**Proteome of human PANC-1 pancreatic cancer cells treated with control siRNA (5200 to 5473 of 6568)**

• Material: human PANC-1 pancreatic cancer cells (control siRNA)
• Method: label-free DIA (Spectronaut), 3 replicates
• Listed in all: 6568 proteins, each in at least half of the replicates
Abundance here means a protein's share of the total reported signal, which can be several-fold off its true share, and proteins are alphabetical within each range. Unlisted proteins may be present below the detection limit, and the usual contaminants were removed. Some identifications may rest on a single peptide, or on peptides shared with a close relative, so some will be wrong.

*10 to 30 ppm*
• ABLIM3
• AMDHD2
• AMPD3
• ANKRD40
• ARID1B
• ARSA
• ASB1
• ATP2B2
• ATP6V0A2
• ATP9B
• B4GALT7
• BAD
• BLOC1S5
• BNIP2
• BOLA3
• BRI3
• C12orf57
• C1GALT1C1
• CCDC43
• CCDC66
• CEP41
• CEP83
• CEPT1
• CFAP418
• CHCHD10
• CLSPN
• COG8
• COX16
• CTBS
• CTU1
• DCUN1D4
• DDX19B
• DMAC2
• DNAH5
• DNAH8
• DPCD
• DTWD2
• DVL3
• ECT2
• EEF2K
• EFR3A
• ELP6
• EP300
• FAM111B
• FAM234A
• FARS2
• GAMT
• GAN
• GDE1
• GPX1
• HAUS3
• HELZ2
• HMG20A
• HNMT
• ING4
• IPO11
• IVNS1ABP
• KIAA1143
• KRIT1
• LPCAT3
• LRRC41
• LRSAM1
• LYRM7
• MAN1A2
• MAN1B1
• MBLAC2
• MED27
• MED8
• MMP14
• MRM1
• MRPL32
• MT-ND1
• MTFR1
• MTO1
• MTUS2
• NAA30
• NAXD
• NCKIPSD
• NECAP1
• NFXL1
• NME6
• NRM
• PANK3
• PARP12
• PDE8B
• PDXP
• PEX5
• PKMYT1
• PMM1
• POLR2D
• POLR3D
• PTS
• Q8N1Y9 (Putative uncharacterized protein FLJ37218)
• QPCTL
• RAD51AP1
• RBFA
• REPIN1
• RETREG2
• RPUSD4
• SAMD1
• SCLY
• SELENOK
• SELENOO
• SEPTIN3
• SGO2
• SLC16A2
• SLC25A15
• SLC2A6
• SLC35F6
• SLC6A6
• SLC9A6
• SMG7
• TARBP2
• TERF2IP
• TMEM223
• TOP3A
• TOR3A
• TRAPPC13
• TRIM13
• TRUB2
• TTC38
• UMAD1
• UPRT
• VASN
• VAV2
• WDR41
• WDR76
• XPO6
• ZBTB11

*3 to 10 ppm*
• ABCB10
• ACVR1
• AGPAT3
• ANAPC16
• APPL2
• ARHGAP24
• ARMH3
• ASB9
• ASCC2
• ATP5IF1
• B3GALT6
• BCAM
• BICD2
• BLOC1S3
• BORCS6
• BSCL2
• BTN2A1
• C11orf98
• CBX4
• CCDC90B
• CCNL1
• CD82
• CDK9
• CENPI
• CHD2
• CHPF2
• CLK3
• CLN5
• CNOT8
• CPNE7
• CRISPLD2
• CWF19L2
• DCAF16
• DHRS11
• DTD1
• DTWD1
• DUS3L
• DYNLT3
• EDARADD
• ELOA
• EP400
• ERCC1
• FAM168A
• FIBP
• FRMD5
• FUT11
• GATAD2A
• GEN1
• GPN2
• GSTM4
• GTPBP3
• HDAC3
• HEATR5B
• HSBP1
• IFFO2
• IGF1R
• INPP5K
• KATNA1
• KLHL42
• KLHL7
• LARP6
• LDAH
• LGMN
• LRCH4
• LRRC8A
• MADD
• MAN2B1
• MAPDA
• MASTL
• METTL14
• MICAL3
• MOSPD2
• MRS2
• MTG1
• MTMR9
• MTX3
• NAGA
• NDUFAF6
• NFAT5
• NGLY1
• NHEJ1
• NIPAL4
• NMT2
• NOL12
• NOS1AP
• NR2F6
• NSMCE1
• NSMCE2
• NSMCE3
• OR9K2
• PCGF6
• PGS1
• PHF10
• POLE2
• POLR1H
• POLR2F
• POLR3E
• PPP1R3D
• PTPN9
• RABL2A/RABL2B
• RAD17
• RGS20
• RNF169
• RNF34
• RPF1
• RRAGA
• RRP36
• RSRC1
• SCAF1
• SCML2
• SDHC
• SEMA3A
• SGTB
• SLC30A5
• SLC39A14
• SLC39A3
• SLIT3
• SPIRE1
• SRBD1
• SSH1
• ST3GAL4
• SUMF1
• TCP11L1
• TENT4B
• TFPI
• THBS1
• TLK1
• TMEM147
• TMEM248
• TMT1B
• TMUB2
• TRIM11
• TRNAU1AP
• TTI1
• USF1
• VWA8
• WAC
• WDR45
• WDR83
• YAE1
• YJU2
• ZC3H8
• ZFP91
• ZNFX1
• ZYG11B